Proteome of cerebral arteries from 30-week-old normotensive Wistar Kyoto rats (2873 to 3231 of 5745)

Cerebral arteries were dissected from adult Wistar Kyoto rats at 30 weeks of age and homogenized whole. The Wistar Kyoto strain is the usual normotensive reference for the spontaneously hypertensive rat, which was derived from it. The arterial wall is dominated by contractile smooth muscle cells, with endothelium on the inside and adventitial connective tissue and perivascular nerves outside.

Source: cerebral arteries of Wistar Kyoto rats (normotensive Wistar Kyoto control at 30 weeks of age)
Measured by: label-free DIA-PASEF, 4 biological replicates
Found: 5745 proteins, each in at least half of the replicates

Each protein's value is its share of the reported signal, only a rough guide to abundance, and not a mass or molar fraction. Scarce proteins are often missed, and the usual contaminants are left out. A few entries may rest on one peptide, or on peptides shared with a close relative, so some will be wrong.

Protein numb homolog (Numb): 52 ppm; Ksr1: 52 ppm; H/ACA ribonucleoprotein complex subunit 1 (Gar1): 52 ppm; Poly(U)-binding-splicing factor PUF60 (Puf60): 52 ppm; Tbc1d15: 52 ppm; Mrpl4: 52 ppm; Small ribosomal subunit protein eS4 (Rps4x): 52 ppm; Relch: 52 ppm; Hectd1: 52 ppm; Di-N-acetylchitobiase (Ctbs): 52 ppm; Pear1: 52 ppm; General transcription factor IIF subunit 2 (Gtf2f2): 52 ppm; Parvalbumin alpha (Pvalb): 52 ppm; Transcription factor A, mitochondrial (Tfam): 52 ppm; Inter-alpha-trypsin inhibitor heavy chain H3 (Itih3): 52 ppm; Rp2: 52 ppm; Tumor protein p63-regulated gene 1-like protein (Tprg1l): 51 ppm.
Guanylate-binding protein 2 (Gbp2): 51 ppm; Cryzl2: 51 ppm; Mrps14: 51 ppm; Ndufaf1: 51 ppm; Methionine adenosyltransferase 2 subunit beta (Mat2b): 51 ppm; Usp47: 51 ppm; Plekha6: 51 ppm; Nxn: 51 ppm; Pdk3: 51 ppm; Gla: 51 ppm; Scaffold attachment factor B1 (Safb): 51 ppm; Aggrecan core protein (Acan): 51 ppm; Ptrhd1: 51 ppm; DNA repair nuclease/redox regulator APEX1 (Apex1): 51 ppm; Pfdn4: 51 ppm; Tex264: 51 ppm; Cers5: 51 ppm.
Fkbp5: 51 ppm; Trafficking protein particle complex subunit 2B (Trappc2b): 51 ppm; Dhrsx: 51 ppm; CUGBP Elav-like family member 1 (Celf1): 51 ppm; Protein YIPF2 (Yipf2): 51 ppm; Regulator of G-protein signaling 6 (Rgs6): 51 ppm; Chronophin (Pdxp): 51 ppm; Beta-synuclein (Sncb): 51 ppm; Hdhd5: 51 ppm; H6pd: 51 ppm; Rtn4ip1: 51 ppm; Chmp1a: 51 ppm; Transmembrane emp24 domain-containing protein 1 (Tmed1): 51 ppm; tRNA N6-adenosine threonylcarbamoyltransferase, mitochondrial (Osgepl1): 51 ppm; Serine/threonine-protein kinase N1 (Pkn1): 51 ppm; Leucine zipper protein 1 (Luzp1): 51 ppm; Programmed cell death protein 4 (Pdcd4): 51 ppm.
Endog: 51 ppm; Acetyl-CoA carboxylase 1 (Acaca): 51 ppm; Arl8a: 51 ppm; Gca: 51 ppm; Brefeldin A-inhibited guanine nucleotide-exchange protein 2 (Arfgef2): 51 ppm; Lanosterol synthase (Lss): 50 ppm; Kinesin light chain 4 (Klc4): 50 ppm; Beta-glucuronidase (Gusb): 50 ppm; Solute carrier family 12 member 4 (Slc12a4): 50 ppm; 5-taurinomethyluridine-[tRNA] synthase subunit GTPB3, mitochondrial (Gtpbp3): 50 ppm; Fatty acid CoA ligase Acsl3 (Acsl3): 50 ppm; mt-Nd2: 50 ppm; Ptcd3: 50 ppm; Card19: 50 ppm; MOB-like protein phocein (Mob4): 50 ppm; Zinc finger CCCH-type antiviral protein 1 (Zc3hav1): 50 ppm; LOC679899: 50 ppm.
Junction plakoglobin (Jup): 50 ppm; Nuclear autoantigenic sperm protein (Nasp): 50 ppm; Threonine--tRNA ligase, mitochondrial (Tars2): 50 ppm; Polr2h: 50 ppm; Xaa-Pro aminopeptidase 3 (Xpnpep3): 50 ppm; Biotinidase (Btd): 50 ppm; Angiotensinogen (Agt): 50 ppm; Golgin subfamily A member 4 (Golga4): 50 ppm; Gmds: 50 ppm; 2-methoxy-6-polyprenyl-1,4-benzoquinol methylase, mitochondrial (Coq5): 50 ppm; Protein YIPF6 (Yipf6): 50 ppm; Microtubule-associated protein 2 (Map2): 50 ppm; UPF0696 protein C11orf68 homolog (Bles03): 50 ppm; Stag2: 50 ppm; Synaptojanin-1 (Synj1): 50 ppm; Poldip3: 50 ppm; Praf2: 50 ppm.
Ube2k: 50 ppm; Gm2a: 50 ppm; Trimeric intracellular cation channel type B (Tmem38b): 50 ppm; Ankmy2: 50 ppm; Guanylate cyclase soluble subunit alpha-2 (Gucy1a2): 50 ppm; Bifunctional phosphoribosylaminoimidazole carboxylase/phosphoribosylaminoimidazole succinocarboxamide synthetase (Paics): 49 ppm; STE20-like serine/threonine-protein kinase (Slk): 49 ppm; CAP-Gly domain-containing linker protein 2 (Clip2): 49 ppm; tRNA-dihydrouridine(47) synthase [NAD(P)(+)]-like (Dus3l): 49 ppm; RILP-like protein 1 (Rilpl1): 49 ppm; Syntaxin-1B (Stx1b): 49 ppm; Bis(5'-nucleosyl)-tetraphosphatase [asymmetrical] (Nudt2): 49 ppm; Lipid droplet-regulating VLDL assembly factor AUP1 (Aup1): 49 ppm; KxDL motif-containing protein 1 (Kxd1): 49 ppm; Unconventional myosin-Va (Myo5a): 49 ppm; Herc2: 49 ppm; Ras-related protein Rab-13 (Rab13): 49 ppm.
Dnaja4: 49 ppm; Aif1l: 49 ppm; Secernin-2 (Scrn2): 49 ppm; Ash2l: 49 ppm; Clathrin coat assembly protein AP180 (Snap91): 49 ppm; Arginine and glutamate-rich protein 1 (Arglu1): 49 ppm; Tubulin-specific chaperone cofactor E-like protein (Tbcel): 49 ppm; Mtmr1: 49 ppm; 40-kDa huntingtin-associated protein (F8a1): 49 ppm; Elp3: 49 ppm; Wdr82: 49 ppm; Eukaryotic translation initiation factor 1A (Eif1a): 49 ppm; Acireductone dioxygenase (Adi1): 49 ppm; Aldehyde dehydrogenase family 3 member B1 (Aldh3b1): 49 ppm; Platelet factor 4 (Pf4): 49 ppm; Tjp2: 49 ppm; Protein-S-isoprenylcysteine O-methyltransferase (Icmt): 49 ppm.
Hectd4: 49 ppm; 5'-3' exonuclease PLD3 (Pld3): 49 ppm; Intersectin-1 (Itsn1): 49 ppm; Mrpl57: 49 ppm; Ctc1: 49 ppm; Calcium-dependent secretion activator 1 (Cadps): 49 ppm; NAD kinase 2, mitochondrial (Nadk2): 49 ppm; Selenocysteine lyase (Scly): 49 ppm; Protein GPR107 (Gpr107): 49 ppm; Striated muscle-specific serine/threonine-protein kinase (Speg): 49 ppm; Prostaglandin reductase 2 (Ptgr2): 49 ppm; Tesc: 49 ppm; Angptl2: 49 ppm; Aldo-keto reductase family 1 member C15 (Akr1c15): 48 ppm; E3 ubiquitin-protein ligase RNF185 (Rnf185): 48 ppm; Fat1: 48 ppm; Ssc5d: 48 ppm.
Thbs2: 48 ppm; Glutamate--cysteine ligase regulatory subunit (Gclm): 48 ppm; Tax1-binding protein 1 homolog (Tax1bp1): 48 ppm; Xrn2: 48 ppm; Tmppe: 48 ppm; Calcineurin subunit B type 1 (Ppp3r1): 48 ppm; Vtn: 48 ppm; Vacuolar protein-sorting-associated protein 25 (Vps25): 48 ppm; Mkrn2: 48 ppm; 5'-AMP-activated protein kinase subunit beta-2 (Prkab2): 48 ppm; Protein phosphatase methylesterase 1 (Ppme1): 48 ppm; Sart3: 48 ppm; Mtmr9: 48 ppm; Calcium/calmodulin-dependent protein kinase type 1 (Camk1): 48 ppm; Armadillo repeat-containing X-linked protein 3 (Armcx3): 48 ppm; Mrpl47: 48 ppm; Ppm1l: 48 ppm.
Top2b: 48 ppm; Advillin (Avil): 48 ppm; Protein Wnt-4 (Wnt4): 48 ppm; Malonyl-CoA decarboxylase, mitochondrial (Mlycd): 48 ppm; Bsdc1: 48 ppm; Hip1r: 48 ppm; E3 ubiquitin-protein ligase TRIP12 (Trip12): 48 ppm; Pabpc4l: 48 ppm; Latent-transforming growth factor beta-binding protein 2 (Ltbp2): 48 ppm; Dedicator of cytokinesis protein 9 (Dock9): 48 ppm; Ddx6: 48 ppm; Trim25: 48 ppm; Pdzd8: 48 ppm; Commd10: 48 ppm; NADH dehydrogenase [ubiquinone] 1 alpha subcomplex subunit 5 (Ndufa5): 48 ppm; Pard3b: 48 ppm; Parp14: 48 ppm.
Rimbp3: 48 ppm; Cdr2l: 48 ppm; FERM domain-containing protein 8 (Frmd8): 48 ppm; Calcium load-activated calcium channel (Tmco1): 48 ppm; Eed: 48 ppm; Sister chromatid cohesion protein PDS5 homolog A (Pds5a): 48 ppm; Brd3: 48 ppm; Receptor activity-modifying protein 1 (Ramp1): 48 ppm; ATPase family gene 2 protein homolog B (Afg2b): 47 ppm; Gprc5b: 47 ppm; Myeloid differentiation primary response protein MyD88 (Myd88): 47 ppm; Multiple PDZ domain protein (Mpdz): 47 ppm; Gng14: 47 ppm; Lman2l: 47 ppm; Mms19: 47 ppm; Ras-related protein Rab-5A (Rab5a): 47 ppm; Dihydrolipoyllysine-residue acetyltransferase component of pyruvate dehydrogenase complex, mitochondrial (Dlat): 47 ppm.
Alpha-methylacyl-CoA racemase (Amacr): 47 ppm; Cullin-7 (Cul7): 47 ppm; Tspan14: 47 ppm; F-box only protein 7 (Fbxo7): 47 ppm; Choline-phosphate cytidylyltransferase A (Pcyt1a): 47 ppm; Bax inhibitor 1 (Tmbim6): 47 ppm; Uqcc1: 47 ppm; Phospholipase A and acyltransferase 3 (Plaat3): 47 ppm; Filamin-A-interacting protein 1 (Filip1): 47 ppm; Elmo2: 47 ppm; Synaptogyrin-1 (Syngr1): 47 ppm; Tcirg1: 47 ppm; Hectd3: 47 ppm; Gemin5: 47 ppm; Gamma-interferon-inducible lysosomal thiol reductase (Ifi30): 47 ppm; Rpl3l: 47 ppm; CB1 cannabinoid receptor-interacting protein 1 (Cnrip1): 47 ppm.
Pleckstrin homology domain-containing family G member 5 (Plekhg5): 47 ppm; Annexin A8 (Anxa8): 47 ppm; Mrpl15: 47 ppm; Aminoacyl tRNA synthase complex-interacting multifunctional protein 2 (Aimp2): 47 ppm; Cab39l: 47 ppm; Eif4ebp2: 47 ppm; Ptges3l: 47 ppm; Protein FAM107B (Fam107b): 47 ppm; Dehydrogenase/reductase SDR family member 4 (Dhrs4): 47 ppm; NIF3-like protein 1 (Nif3l1): 47 ppm; Kit: 47 ppm; Ipo7: 47 ppm; Ankrd44: 47 ppm; Ado: 47 ppm; Ttc8: 47 ppm; Anamorsin (Ciapin1): 47 ppm; Ppp6r3: 47 ppm.
N-acetylgalactosaminyltransferase 7 (Galnt7): 47 ppm; Protein YIF1B (Yif1b): 47 ppm; Gatb: 47 ppm; Lsm14a: 47 ppm; Tmem87b: 47 ppm; Sec16a: 47 ppm; Large ribosomal subunit protein uL24m (Mrpl24): 47 ppm; Dnajb1: 47 ppm; Ube2h: 47 ppm; C-terminal-binding protein 2 (Ctbp2): 47 ppm; Igsf8: 47 ppm; Egfr: 47 ppm; Ctdp1: 46 ppm; Mospd2: 46 ppm; Citramalyl-CoA lyase, mitochondrial (Clybl): 46 ppm; Ankhd1: 46 ppm; Pik3c2a: 46 ppm.
Cog4: 46 ppm; FAST kinase domain-containing protein 4 (Tbrg4): 46 ppm; Trim56: 46 ppm; CDC42 small effector protein 1 (Cdc42se1): 46 ppm; Cfb: 46 ppm; Eml4: 46 ppm; Diacylglycerol kinase alpha (Dgka): 46 ppm; RAS guanyl-releasing protein 2 (Rasgrp2): 46 ppm; Jph1: 46 ppm; Naa50: 46 ppm; Zbtb20: 46 ppm; Crybg3: 46 ppm; CST complex subunit STN1 (Stn1): 46 ppm; Rho GTPase-activating protein 35 (Arhgap35): 46 ppm; Rarres2: 46 ppm; Trafficking protein particle complex subunit 1 (Trappc1): 46 ppm; Slc25a17: 46 ppm.
Ubiquilin-1 (Ubqln1): 46 ppm; Uggt2: 46 ppm; Irf2bp2: 46 ppm; Calcineurin B homologous protein 2 (Chp2): 46 ppm; Ube2q1: 46 ppm; Heat shock 70 kDa protein 13 (Hspa13): 46 ppm; Coro2b: 46 ppm; Single Ig IL-1-related receptor (Sigirr): 46 ppm; Ndufa13: 46 ppm; Protein sel-1 homolog 1 (Sel1l): 46 ppm; Lysophospholipid acyltransferase 5 (Lpcat3): 46 ppm; Mrpl45: 46 ppm; Asap2: 45 ppm; Peptidyl-prolyl cis-trans isomerase G (Ppig): 45 ppm; Ly75: 45 ppm; Small ubiquitin-related modifier 3 (Sumo3): 45 ppm; Lsm2: 45 ppm.
Selenoo: 45 ppm; Nbas: 45 ppm; Methylsterol monooxygenase 1 (Msmo1): 45 ppm; Snx4: 45 ppm; F-box/LRR-repeat protein 20 (Fbxl20): 45 ppm; Mtss2: 45 ppm; Glycosylated lysosomal membrane protein (Glmp): 45 ppm; 2-oxoglutarate dehydrogenase-like, mitochondrial (Ogdhl): 45 ppm; WD repeat-containing protein 5 (Wdr5): 45 ppm; Tetraspanin-13 (Tspan13): 45 ppm; Ncam2: 45 ppm; Nfkb2: 45 ppm; Kif13a: 45 ppm; Ano10: 45 ppm; Nt5c: 45 ppm; N-acyl-phosphatidylethanolamine-hydrolyzing phospholipase D (Napepld): 45 ppm; Bcl-2-related ovarian killer protein (Bok): 45 ppm.
Srrm2: 45 ppm; Serine/threonine-protein kinase 10 (Stk10): 45 ppm; Mtmr2: 45 ppm; Versican core protein (Vcan): 45 ppm; Ccar1: 45 ppm; Tubgcp3: 45 ppm; Golgi SNAP receptor complex member 1 (Gosr1): 45 ppm; 3-alpha-hydroxysteroid dehydrogenase (Akr1c9): 45 ppm; Phosphatidylinositol 3-kinase regulatory subunit alpha (Pik3r1): 45 ppm; Ubiquitin carboxyl-terminal hydrolase 11 (Usp11): 45 ppm; Leucine-rich repeat transmembrane protein FLRT2 (Flrt2): 45 ppm; Parp4: 45 ppm; DnaJ homolog subfamily C member 10 (Dnajc10): 45 ppm; Elongation factor 1-delta (Eef1d): 45 ppm; Chaperone Ric-8A (Ric8a): 45 ppm; Itga11: 44 ppm; Tbc1d5: 44 ppm.
Polr2a: 44 ppm; Probable proline--tRNA ligase, mitochondrial (Pars2): 44 ppm; Bag2: 44 ppm; Synaptic vesicle glycoprotein 2B (Sv2b): 44 ppm; Slc25a35: 44 ppm; Cullin-associated NEDD8-dissociated protein 2 (Cand2): 44 ppm; Calretinin (Calb2): 44 ppm; Man2b1: 44 ppm; MAGUK p55 subfamily member 7 (Mpp7): 44 ppm; Mrps30: 44 ppm; Microsomal glutathione S-transferase 1 (Mgst1): 44 ppm; Coatomer subunit gamma-2 (Copg2): 44 ppm; Renin receptor (Atp6ap2): 44 ppm; Long-chain-fatty-acid--CoA ligase ACSBG1 (Acsbg1): 44 ppm; Ttc27: 44 ppm; Receptor-binding cancer antigen expressed on SiSo cells (Ebag9): 44 ppm; Ntn4: 44 ppm.
Nucleolar transcription factor 1 (Ubtf): 44 ppm; m7GpppX diphosphatase (Dcps): 44 ppm; Skic3: 44 ppm; Peptidyl-prolyl cis-trans isomerase F, mitochondrial (Ppif): 44 ppm; Usp6nl: 44 ppm; Nadk: 44 ppm; Sulfate transporter (Slc26a2): 44 ppm; Death domain-containing membrane protein NRADD (Nradd): 44 ppm; Mrps22: 44 ppm; Nub1: 44 ppm; Itsn2: 44 ppm; Otulin: 44 ppm; Nardilysin (Nrdc): 44 ppm; 4-hydroxyphenylpyruvate dioxygenase (Hpd): 44 ppm; Pbdc1: 44 ppm; Steryl-sulfatase (Sts): 44 ppm; Nestin (Nes): 44 ppm.
Transmembrane reductase CYB561D2 (Cyb561d2): 44 ppm; Cdc42ep4: 44 ppm; Torsin-3A (Tor3a): 44 ppm; Setd7: 44 ppm; Olfactomedin-like protein 3 (Olfml3): 44 ppm; St3gal1: 44 ppm; Rcsd1: 44 ppm; NT-3 growth factor receptor (Ntrk3): 44 ppm; AP-3 complex subunit mu-2 (Ap3m2): 44 ppm; Ppp2r5c: 44 ppm; Pex11b: 44 ppm; Vesicle transport through interaction with t-SNAREs homolog 1B (Vti1b): 44 ppm; Caspase-1 (Casp1): 44 ppm; Neurofibromin (Nf1): 44 ppm; Mcur1: 43 ppm; Rptor: 43 ppm; Fibrinogen beta chain (Fgb): 43 ppm.
Translational activator of cytochrome c oxidase 1 (Taco1): 43 ppm; Threonine synthase-like 2 (Thnsl2): 43 ppm.